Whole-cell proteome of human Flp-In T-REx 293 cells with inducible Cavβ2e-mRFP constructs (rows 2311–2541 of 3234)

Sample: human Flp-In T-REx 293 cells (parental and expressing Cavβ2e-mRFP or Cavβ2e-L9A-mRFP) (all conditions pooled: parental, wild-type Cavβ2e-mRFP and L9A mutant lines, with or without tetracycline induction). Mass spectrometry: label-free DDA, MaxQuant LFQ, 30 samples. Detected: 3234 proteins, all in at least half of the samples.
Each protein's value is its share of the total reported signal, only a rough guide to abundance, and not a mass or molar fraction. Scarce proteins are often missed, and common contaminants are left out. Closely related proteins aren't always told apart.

| rank | gene | share (ppm) | detected in |
| --- | --- | --- | --- |
| 2311 | RALA | 58 | 27/30 |
| 2312 | PHAX | 58 | 21/30 |
| 2313 | VAMP7 | 58 | 30/30 |
| 2314 | RAB21 | 58 | 30/30 |
| 2315 | DVL2 | 58 | 26/30 |
| 2316 | CMSS1 | 58 | 21/30 |
| 2317 | TUBGCP4 | 58 | 30/30 |
| 2318 | IFIT5 | 58 | 30/30 |
| 2319 | NLN | 58 | 30/30 |
| 2320 | ARHGAP17 | 57 | 30/30 |
| 2321 | TFIP11 | 57 | 30/30 |
| 2322 | TRIP12 | 57 | 30/30 |
| 2323 | MRPL1 | 57 | 30/30 |
| 2324 | SLC7A1 | 57 | 30/30 |
| 2325 | TACC3 | 57 | 27/30 |
| 2326 | KYAT3 | 57 | 30/30 |
| 2327 | MRPL50 | 57 | 30/30 |
| 2328 | SDHD | 57 | 30/30 |
| 2329 | CARS2 | 57 | 30/30 |
| 2330 | ORC3 | 57 | 30/30 |
| 2331 | VIRMA | 57 | 30/30 |
| 2332 | CRLF3 | 57 | 30/30 |
| 2333 | MBD3 | 57 | 30/30 |
| 2334 | CAMK2D | 57 | 17/30 |
| 2335 | PTK7 | 57 | 30/30 |
| 2336 | QTRT1 | 57 | 30/30 |
| 2337 | MTA2 | 57 | 30/30 |
| 2338 | TIMMDC1 | 57 | 30/30 |
| 2339 | TSPYL1 | 57 | 29/30 |
| 2340 | LTN1 | 57 | 30/30 |
| 2341 | DERA | 57 | 30/30 |
| 2342 | TSR2 | 57 | 22/30 |
| 2343 | COMMD4 | 57 | 21/30 |
| 2344 | NUP35 | 57 | 30/30 |
| 2345 | LAMTOR2 | 57 | 28/30 |
| 2346 | GSTZ1 | 57 | 28/30 |
| 2347 | QTRT2 | 57 | 28/30 |
| 2348 | CLPB | 57 | 30/30 |
| 2349 | SCRIB | 56 | 30/30 |
| 2350 | PCID2 | 56 | 30/30 |
| 2351 | PAXX | 56 | 28/30 |
| 2352 | VPS45 | 56 | 30/30 |
| 2353 | HIBADH | 56 | 30/30 |
| 2354 | SPOUT1 | 56 | 30/30 |
| 2355 | GON7 | 56 | 17/30 |
| 2356 | LSM6 | 56 | 19/30 |
| 2357 | MAVS | 56 | 30/30 |
| 2358 | CAMK1 | 56 | 30/30 |
| 2359 | GINS3 | 56 | 30/30 |
| 2360 | DNAJC3 | 56 | 30/30 |
| 2361 | RIDA | 56 | 25/30 |
| 2362 | PRUNE1 | 56 | 30/30 |
| 2363 | SAP30BP | 56 | 30/30 |
| 2364 | MACF1 | 56 | 30/30 |
| 2365 | HIKESHI | 56 | 30/30 |
| 2366 | LACTB2 | 56 | 30/30 |
| 2367 | GEMIN6 | 56 | 30/30 |
| 2368 | ACSL1 | 56 | 30/30 |
| 2369 | PMVK | 56 | 30/30 |
| 2370 | FECH | 56 | 30/30 |
| 2371 | DCP1A | 56 | 30/30 |
| 2372 | PMM2 | 56 | 29/30 |
| 2373 | PPWD1 | 56 | 30/30 |
| 2374 | SMG9 | 55 | 29/30 |
| 2375 | HLA-A | 55 | 23/30 |
| 2376 | APPL1 | 55 | 30/30 |
| 2377 | AASS | 55 | 29/30 |
| 2378 | C9orf78 | 55 | 28/30 |
| 2379 | MMAB | 55 | 30/30 |
| 2380 | NDC80 | 55 | 25/30 |
| 2381 | ISOC2 | 55 | 30/30 |
| 2382 | GTF3C2 | 55 | 30/30 |
| 2383 | ZC3H14 | 55 | 30/30 |
| 2384 | CNOT2 | 55 | 30/30 |
| 2385 | CNOT11 | 55 | 30/30 |
| 2386 | CSTF2T | 55 | 29/30 |
| 2387 | NUDT1 | 55 | 30/30 |
| 2388 | WDR41 | 55 | 29/30 |
| 2389 | MRPL49 | 55 | 26/30 |
| 2390 | HIBCH | 55 | 30/30 |
| 2391 | DBR1 | 55 | 29/30 |
| 2392 | QSOX2 | 55 | 30/30 |
| 2393 | ACAA1 | 55 | 30/30 |
| 2394 | HOOK1 | 54 | 28/30 |
| 2395 | DYNLT3 | 54 | 21/30 |
| 2396 | HTT | 54 | 25/30 |
| 2397 | COIL | 54 | 30/30 |
| 2398 | DNPEP | 54 | 30/30 |
| 2399 | DHX38 | 54 | 28/30 |
| 2400 | ASH2L | 54 | 30/30 |
| 2401 | TRIM33 | 54 | 30/30 |
| 2402 | ASCC3 | 54 | 30/30 |
| 2403 | MRPS25 | 54 | 30/30 |
| 2404 | NUDCD1 | 54 | 30/30 |
| 2405 | RELCH | 54 | 29/30 |
| 2406 | POLR1A | 54 | 30/30 |
| 2407 | POLR3A | 54 | 30/30 |
| 2408 | HEATR3 | 54 | 30/30 |
| 2409 | LMNA | 54 | 25/30 |
| 2410 | TRIAP1 | 54 | 27/30 |
| 2411 | YTHDC2 | 54 | 30/30 |
| 2412 | YES1 | 54 | 26/30 |
| 2413 | RAB9A | 54 | 26/30 |
| 2414 | CDK12 | 54 | 29/30 |
| 2415 | COX15 | 54 | 30/30 |
| 2416 | SMARCA4 | 54 | 30/30 |
| 2417 | MAP2K4 | 54 | 30/30 |
| 2418 | ACYP1 | 53 | 30/30 |
| 2419 | MAP2K3 | 53 | 30/30 |
| 2420 | LANCL2 | 53 | 30/30 |
| 2421 | CRELD2 | 53 | 28/30 |
| 2422 | MRPS6 | 53 | 30/30 |
| 2423 | DUSP3 | 53 | 30/30 |
| 2424 | MRPL16 | 53 | 30/30 |
| 2425 | SRA1 | 53 | 29/30 |
| 2426 | AP3S1 | 53 | 30/30 |
| 2427 | CCDC97 | 53 | 25/30 |
| 2428 | EEFSEC | 53 | 28/30 |
| 2429 | SEC63 | 53 | 29/30 |
| 2430 | UBFD1 | 53 | 30/30 |
| 2431 | RAB11FIP1 | 53 | 30/30 |
| 2432 | ORC2 | 53 | 30/30 |
| 2433 | CAB39 | 53 | 30/30 |
| 2434 | DPYSL4 | 53 | 29/30 |
| 2435 | SNAP29 | 53 | 30/30 |
| 2436 | HELLS | 53 | 30/30 |
| 2437 | TMX1 | 52 | 30/30 |
| 2438 | TRAPPC5 | 52 | 24/30 |
| 2439 | MRPL3 | 52 | 30/30 |
| 2440 | NUDCD3 | 52 | 30/30 |
| 2441 | PHKG2 | 52 | 18/30 |
| 2442 | BTAF1 | 52 | 30/30 |
| 2443 | MORF4L1 | 52 | 27/30 |
| 2444 | POLR3C | 52 | 30/30 |
| 2445 | DCK | 52 | 29/30 |
| 2446 | RBM12B | 52 | 30/30 |
| 2447 | PDS5B | 52 | 30/30 |
| 2448 | SH3BGRL | 52 | 30/30 |
| 2449 | SSR1 | 52 | 29/30 |
| 2450 | TMEM43 | 52 | 27/30 |
| 2451 | AARSD1 | 52 | 29/30 |
| 2452 | ORC4 | 52 | 30/30 |
| 2453 | GPX4 | 52 | 29/30 |
| 2454 | MRPL19 | 52 | 30/30 |
| 2455 | UTP6 | 52 | 30/30 |
| 2456 | SLC4A1AP | 52 | 30/30 |
| 2457 | SNAP23 | 52 | 27/30 |
| 2458 | MACROD1 | 52 | 27/30 |
| 2459 | SAMD4B | 52 | 30/30 |
| 2460 | STXBP1 | 52 | 21/30 |
| 2461 | RSL24D1 | 52 | 24/30 |
| 2462 | CFAP20 | 52 | 28/30 |
| 2463 | COPS7B | 52 | 30/30 |
| 2464 | LSS | 52 | 30/30 |
| 2465 | SNF8 | 52 | 26/30 |
| 2466 | P4HA1 | 52 | 30/30 |
| 2467 | USP15 | 52 | 30/30 |
| 2468 | ZC3HC1 | 52 | 30/30 |
| 2469 | PBDC1 | 52 | 30/30 |
| 2470 | TPM4 | 52 | 15/30 |
| 2471 | ATG3 | 52 | 29/30 |
| 2472 | TAB1 | 51 | 26/30 |
| 2473 | ARID1A | 51 | 30/30 |
| 2474 | P3H1 | 51 | 30/30 |
| 2475 | AKT1S1 | 51 | 21/30 |
| 2476 | BRD4 | 51 | 25/30 |
| 2477 | CAP2 | 51 | 30/30 |
| 2478 | UNG | 51 | 28/30 |
| 2479 | NT5C3B | 51 | 24/30 |
| 2480 | CWF19L1 | 51 | 30/30 |
| 2481 | NDUFB6 | 51 | 25/30 |
| 2482 | WDR4 | 51 | 30/30 |
| 2483 | TRMT2A | 51 | 30/30 |
| 2484 | WAPL | 51 | 30/30 |
| 2485 | PRCP | 51 | 28/30 |
| 2486 | MRPL15 | 51 | 29/30 |
| 2487 | RBM27 | 51 | 26/30 |
| 2488 | RIC8A | 51 | 30/30 |
| 2489 | ABHD14B | 50 | 30/30 |
| 2490 | GLMN | 50 | 30/30 |
| 2491 | RPAP1 | 50 | 30/30 |
| 2492 | CHP1 | 50 | 28/30 |
| 2493 | MAP1S | 50 | 30/30 |
| 2494 | UNC119 | 50 | 30/30 |
| 2495 | GTF3C3 | 50 | 30/30 |
| 2496 | PSME3IP1 | 50 | 30/30 |
| 2497 | TSG101 | 50 | 30/30 |
| 2498 | ACBD7 | 50 | 29/30 |
| 2499 | EXOC8 | 50 | 27/30 |
| 2500 | OCLN | 50 | 29/30 |
| 2501 | DPCD | 50 | 25/30 |
| 2502 | CSRP1 | 50 | 29/30 |
| 2503 | MIX23 | 50 | 22/30 |
| 2504 | YY1 | 50 | 30/30 |
| 2505 | SMAD5/SMAD1 | 50 | 30/30 |
| 2506 | CEP43 | 50 | 30/30 |
| 2507 | OTUD5 | 50 | 29/30 |
| 2508 | AFG2A | 50 | 30/30 |
| 2509 | EXOC2 | 50 | 30/30 |
| 2510 | ATXN2 | 49 | 30/30 |
| 2511 | PRC1 | 49 | 28/30 |
| 2512 | SLC29A1 | 49 | 27/30 |
| 2513 | NT5C | 49 | 26/30 |
| 2514 | POLR1B | 49 | 30/30 |
| 2515 | RBFOX2 | 49 | 29/30 |
| 2516 | MCFD2 | 49 | 21/30 |
| 2517 | AFG3L2 | 49 | 30/30 |
| 2518 | MON2 | 49 | 30/30 |
| 2519 | GPD1L | 49 | 27/30 |
| 2520 | NDUFB4 | 49 | 27/30 |
| 2521 | TECR | 49 | 30/30 |
| 2522 | COMMD9 | 49 | 25/30 |
| 2523 | MED29 | 49 | 30/30 |
| 2524 | SRPRB | 49 | 30/30 |
| 2525 | GCDH | 49 | 28/30 |
| 2526 | PTP4A2 | 49 | 27/30 |
| 2527 | INTS1 | 49 | 29/30 |
| 2528 | SIRT1 | 49 | 30/30 |
| 2529 | ACTR10 | 49 | 30/30 |
| 2530 | MRPL38 | 48 | 30/30 |
| 2531 | PRKAR2B | 48 | 30/30 |
| 2532 | NDUFB3 | 48 | 30/30 |
| 2533 | SUMF2 | 48 | 29/30 |
| 2534 | NADK2 | 48 | 30/30 |
| 2535 | CCNT1 | 48 | 30/30 |
| 2536 | SCYL2 | 48 | 30/30 |
| 2537 | USP22 | 48 | 30/30 |
| 2538 | AK3 | 48 | 22/30 |
| 2539 | UTP25 | 48 | 30/30 |
| 2540 | ALDH16A1 | 48 | 29/30 |
| 2541 | RAB4A | 48 | 30/30 |